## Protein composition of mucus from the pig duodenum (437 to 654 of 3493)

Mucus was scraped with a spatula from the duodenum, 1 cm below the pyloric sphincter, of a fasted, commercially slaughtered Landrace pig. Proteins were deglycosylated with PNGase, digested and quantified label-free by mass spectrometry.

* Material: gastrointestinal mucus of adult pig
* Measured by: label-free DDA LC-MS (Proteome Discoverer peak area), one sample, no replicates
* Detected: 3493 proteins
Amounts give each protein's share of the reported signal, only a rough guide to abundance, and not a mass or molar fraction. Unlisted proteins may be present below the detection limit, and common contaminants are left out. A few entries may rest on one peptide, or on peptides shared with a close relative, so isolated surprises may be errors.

Rank	Gene	Protein	Amount (%)
437	PDHA1	Pyruvate dehydrogenase E1 component subunit alpha, somatic form, mitochondrial	0.039
438	HEBP1	Heme-binding protein 1	0.039
439	VDAC1	Non-selective voltage-gated ion channel VDAC1	0.039
440	SRSF1	Serine/arginine-rich splicing factor 1	0.039
441	GANAB	Neutral alpha-glucosidase AB	0.038
442	PLIN3	Perilipin	0.038
443	SUB1	PC4 domain-containing protein	0.038
444	GSDMB	Gasdermin B	0.038
445	DDX39A	DExD-box helicase 39A	0.038
446	KPNB1	Importin subunit beta-1	0.038
447	FGA	Fibrinogen alpha chain	0.038
448	AHCY	Adenosylhomocysteinase	0.038
449	ACADVL	Acyl-CoA dehydrogenase very long chain	0.038
450	RAN	GTP-binding nuclear protein Ran	0.037
451	SLC25A3	Uncharacterized protein	0.037
452	SOD2	Superoxide dismutase	0.037
453	ADH1C	Uncharacterized protein	0.037
454	RRBP1	Ribosome binding protein 1	0.037
455	RACK1	Small ribosomal subunit protein RACK1	0.037
456	ACO1	Aconitase 1	0.037
457	EIF3A	Eukaryotic translation initiation factor 3 subunit A	0.037
458	SEC22B	SEC22 homolog B, vesicle trafficking protein (gene/pseudogene)	0.037
459	VDAC3	Voltage-dependent anion-selective channel protein 3	0.037
460	BSG	Uncharacterized protein	0.037
461	RPL26	Ribosomal protein L26	0.037
462	NDUFV1	NADH dehydrogenase [ubiquinone] flavoprotein 1, mitochondrial	0.037
463	FLNA	Filamin A	0.037
464	PFKP	6-phosphofructokinase	0.037
465	PPP2R1A	Serine/threonine-protein phosphatase 2A 65 kDa regulatory subunit A alpha isoform	0.037
466	VCL	Vinculin	0.037
467	ANXA5	Annexin	0.036
468	DDOST	Dolichyl-diphosphooligosaccharide--protein glycosyltransferase 48 kDa subunit	0.036
469	CCT8	Chaperonin containing TCP1 subunit 8	0.036
470	EIF1AX	Eukaryotic translation initiation factor 1A, X-chromosomal	0.036
471	NQO2	N-ribosyldihydronicotinamide:quinone reductase 2	0.036
472	RPS17	Small ribosomal subunit protein eS17	0.036
473	VDAC2	Non-selective voltage-gated ion channel VDAC2	0.036
474	APOA4	Apolipoprotein A-IV	0.036
475	MATR3	Uncharacterized protein	0.036
476	RPS15A	Ribosomal protein S15a	0.036
477	TLN1	Talin 1	0.036
478	COPB2	Coatomer subunit beta'	0.035
479	CASP6	Caspase 6	0.035
480	NDUFA12	NADH dehydrogenase [ubiquinone] 1 alpha subcomplex subunit 12	0.035
481	ATP2A2	Sarcoplasmic/endoplasmic reticulum calcium ATPase 2	0.035
482	CD82	CD82 molecule	0.035
483	LOC100518860	Multidrug resistance-associated protein 4	0.035
484	LOC110255845	Uncharacterized protein	0.035
485	STRBP	Spermatid perinuclear RNA binding protein	0.035
486	RPL14	Large ribosomal subunit protein eL14	0.035
487	RPS20	40S ribosomal protein S20	0.034
488	GALE	UDP-glucose 4-epimerase	0.034
489	RPSA	40S ribosomal protein SA	0.034
490	RPL12	Uncharacterized protein	0.034
491	LIMA1	LIM domain and actin-binding protein 1	0.034
492	GALM	Galactose mutarotase	0.034
493	PRDX6	Peroxiredoxin-6	0.034
494	GMDS	GDP-mannose 4,6-dehydratase	0.034
495	GNB1	G protein subunit beta 1	0.034
496	QARS	Glutamine--tRNA ligase	0.034
497	EPS8L3	EPS8 like 3	0.033
498	CTH	Cystathionine gamma-lyase	0.033
499	GSTO1	Glutathione S-transferase omega-1	0.033
500	RPL6	Large ribosomal subunit protein eL6	0.033
501	CYB5R3	NADH-cytochrome b5 reductase 3	0.033
502	ALDH3A2	Aldehyde dehydrogenase	0.033
503	NDUFS5	Uncharacterized protein	0.033
504	CTNNA1	Catenin alpha 1	0.033
505	RPL18A	60S ribosomal protein L18a	0.033
506	FH	Fumarate hydratase, mitochondrial	0.033
507	CAPN1	Calpain-1 catalytic subunit	0.033
508	SLC9A3R1	Na(+)/H(+) exchange regulatory cofactor NHE-RF	0.032
509	DBI	Acyl-CoA-binding protein	0.032
510	AIFM1	Apoptosis inducing factor mitochondria associated 1	0.032
511	PDHB	Uncharacterized protein	0.032
512	EDF1	Endothelial differentiation related factor 1	0.032
513	PSMA3	Proteasome subunit alpha 3	0.032
514	PPA1	Pyrophosphatase (inorganic) 1	0.032
515	CSRP1	Cysteine and glycine rich protein 1	0.032
516	UCHL3	Ubiquitin carboxyl-terminal hydrolase	0.032
517	RPS2	Ribosomal protein S2	0.032
518	PABPC4	Polyadenylate-binding protein	0.032
519	IDI1	Isopentenyl-diphosphate delta isomerase 1	0.032
520	SEC23A	Protein transport protein SEC23	0.032
521	REG4	Uncharacterized protein	0.032
522	CRP	Pentaxin	0.031
523	UQCRFS1	Cytochrome b-c1 complex subunit Rieske, mitochondrial	0.031
524	LOC100517129	HSR domain-containing protein	0.031
525	ENTPD5	Ectonucleoside triphosphate diphosphohydrolase 5 (inactive)	0.031
526	ITGB1	Integrin beta-1	0.031
527	COX5A	Cytochrome c oxidase subunit 5A	0.031
528	MTHFD1	Methylenetetrahydrofolate dehydrogenase, cyclohydrolase and formyltetrahydrofolate synthetase 1	0.031
529	TARS	Threonyl-tRNA synthetase	0.031
530	CLTA	Clathrin light chain	0.031
531	ARF6	ADP-ribosylation factor 6	0.031
532	ACADL	Long-chain specific acyl-CoA dehydrogenase, mitochondrial	0.031
533	GLUD1	Glutamate dehydrogenase 1, mitochondrial	0.031
534	LGMN	Legumain	0.031
535	SDSL	Serine dehydratase like	0.03
536	EWSR1	EWS RNA binding protein 1	0.03
537	CLDN3	Uncharacterized protein	0.03
538	A0A286ZRV9	Ig-like domain-containing protein	0.03
539	ACTR3	Actin related protein 3	0.03
540	CDC37	Cell division cycle 37	0.03
541	SEC23B	Protein transport protein SEC23	0.03
542	PYGM	Glycogen phosphorylase, muscle associated	0.03
543	FKBP1A	Uncharacterized protein	0.03
544	GMFG	Glia maturation factor	0.03
545	MLEC	Uncharacterized protein	0.03
546	MGST2	Microsomal glutathione S-transferase 2	0.03
547	RBMX	RNA binding motif protein X-linked	0.03
548	AKR1C1	Aldo_ket_red domain-containing protein	0.03
549	UGP2	UTP--glucose-1-phosphate uridylyltransferase	0.03
550	ACY1	Aminoacylase-1	0.03
551	RARS	Uncharacterized protein	0.029
552	ACADM	Medium-chain-specific acyl-CoA dehydrogenase, mitochondrial	0.029
553	CTNNB1	Catenin beta 1	0.029
554	AARS	Alanyl-tRNA synthetase	0.029
555	GBA3	Glucosylceramidase beta 3 (gene/pseudogene)	0.029
556	CKMT2	Creatine kinase, mitochondrial 2	0.029
557	ANXA13	Annexin	0.029
558	SF3A1	Splicing factor 3a subunit 1	0.029
559	UBE2L3	Ubiquitin-conjugating enzyme E2L 3	0.029
560	CALM3	Uncharacterized protein	0.029
561	SPR	Sepiapterin reductase	0.029
562	ACAA1	3-ketoacyl-CoA thiolase, peroxisomal isoform X1	0.029
563	HP1BP3	Heterochromatin protein 1 binding protein 3	0.029
564	EPS8L2	EPS8 like 2	0.028
565	PICALM	Phosphatidylinositol binding clathrin assembly protein	0.028
566	SLC25A13	Solute carrier family 25 member 13	0.028
567	NME1	Nucleoside diphosphate kinase	0.028
568	NSF	N-ethylmaleimide sensitive factor, vesicle fusing ATPase	0.028
569	PDZK1	PDZ domain containing 1	0.028
570	SERPINC1	Uncharacterized protein	0.028
571	U2AF2	U2 snRNP auxiliary factor large subunit	0.028
572	LDHD	Lactate dehydrogenase D	0.028
573	HCLS1	Hematopoietic cell-specific Lyn substrate 1	0.028
574	HSD17B12	Hydroxysteroid 17-beta dehydrogenase 12	0.028
575	GSDMD	Gasdermin D	0.028
576	PGM1	Phosphoglucomutase 1	0.028
577	H2AFV	H2A histone family member V	0.028
578	CLPP	ATP-dependent Clp protease proteolytic subunit	0.027
579	VARS	GST C-terminal domain-containing protein	0.027
580	CCT7	T-complex protein 1 subunit eta	0.027
581	CISD1	Uncharacterized protein	0.027
582	ALDH18A1	Delta-1-pyrroline-5-carboxylate synthase	0.027
583	HNRNPD	Heterogeneous nuclear ribonucleoprotein D	0.027
584	RPL10	Large ribosomal subunit protein uL16	0.027
585	KHDRBS1	KH RNA binding domain containing, signal transduction associated 1	0.027
586	PSMA5	Proteasome subunit alpha type	0.027
587	SPTBN1	Spectrin beta chain	0.027
588	HNRNPH2	Heterogeneous nuclear ribonucleoprotein H2	0.027
589	PTBP3	Polypyrimidine tract binding protein 3	0.027
590	EEF1B	Elongation factor 1-beta	0.027
591	IDH3A	Isocitrate dehydrogenase	0.026
592	LOC100524873	Cytochrome b-c1 complex subunit 6	0.026
593	LRPPRC	Leucine rich pentatricopeptide repeat containing	0.026
594	GPD1L	Glycerol-3-phosphate dehydrogenase	0.026
595	LOC100622780	Thymopoietin	0.026
596	A0A287A3T6	Ig-like domain-containing protein	0.026
597	PRDX4	Peroxiredoxin-4	0.026
598	ERAP1	Aminopeptidase	0.026
599	AKR1B1	Aldo-keto reductase family 1 member B1	0.026
600	G3BP2	G3BP stress granule assembly factor 2	0.026
601	PSMB3	Uncharacterized protein	0.026
602	UGT2A3	UDP-glucuronosyltransferase	0.026
603	XPNPEP1	X-prolyl aminopeptidase (Aminopeptidase P) 1, soluble	0.026
604	GATD3A	Glutamine amidotransferase class 1 domain containing 3	0.026
605	SORD	Sorbitol dehydrogenase	0.026
606	ELAVL1	ELAV-like protein	0.025
607	HIST2H2AB	Histone H2A	0.025
608	NDUFB6	NADH dehydrogenase [ubiquinone] 1 beta subcomplex subunit 6	0.025
609	CCT6A	Uncharacterized protein	0.025
610	GC	GC vitamin D binding protein	0.025
611	LOC100153139	HLA class II histocompatibility antigen, DRB1-4 beta chain isoform X2	0.025
612	ARFIP1	ADP ribosylation factor interacting protein 1	0.025
613	TPM3	Tropomyosin alpha-3 chain	0.025
614	ME2	Malic enzyme 2	0.025
615	A0A5G2REG7	Protein S100	0.025
616	RNPEP	Aminopeptidase B isoform a	0.025
617	CTNND1	Catenin delta 1	0.025
618	BLVRB	Biliverdin reductase B	0.025
619	SEC31A	SEC31 homolog A, COPII coat complex component	0.025
620	SNRPD2	Small nuclear ribonucleoprotein Sm D2	0.025
621	TMPRSS15	Enteropeptidase	0.025
622	OGDHL	Oxoglutarate dehydrogenase like	0.025
623	MAPRE1	Microtubule associated protein RP/EB family member 1	0.024
624	TXNRD1	Thioredoxin reductase 1, cytoplasmic	0.024
625	ESD	S-formylglutathione hydrolase	0.024
626	EIF4G1	Eukaryotic translation initiation factor 4 gamma 1	0.024
627	TOMM22	Uncharacterized protein	0.024
628	SLC4A7	Solute carrier family 4 member 7	0.024
629	LMF2	Lipase maturation factor	0.024
630	LRBA	LPS responsive beige-like anchor protein	0.024
631	LGALS2	Galectin	0.024
632	MTARC2	Mitochondrial amidoxime reducing component 2	0.024
633	OAS1	2'-5'-oligoadenylate synthase 1	0.024
634	RDH11	Uncharacterized protein	0.023
635	LUC7L	LUC7 like	0.023
636	CRYZ	Quinone oxidoreductase	0.023
637	LOC100624590	RNA helicase	0.023
638	A0A5G2QLM3	Uncharacterized protein	0.023
639	LOC102158214	Butyrophilin subfamily 1 member A1 isoform X1	0.023
640	MYBBP1A	MYB binding protein 1a	0.023
641	RPL8	Uncharacterized protein	0.023
642	MPC2	Mitochondrial pyruvate carrier	0.023
643	ARPC2	Arp2/3 complex 34 kDa subunit	0.023
644	ABCD3	ATP binding cassette subfamily D member 3	0.023
645	DLAT	Uncharacterized protein	0.023
646	NDUFV2	Uncharacterized protein	0.023
647	G3BP1	G3BP stress granule assembly factor 1	0.023
648	BASP1	Uncharacterized protein	0.023
649	STARD10	StAR related lipid transfer domain containing 10	0.023
650	NDUFB4	NADH:ubiquinone oxidoreductase subunit B4	0.023
651	KARS	Lysine--tRNA ligase	0.023
652	LETM1	Leucine zipper and EF-hand containing transmembrane protein 1	0.023
653	CCT4	T-complex protein 1 subunit delta	0.023
654	VAPB	Vesicle-associated membrane protein-associated protein B	0.023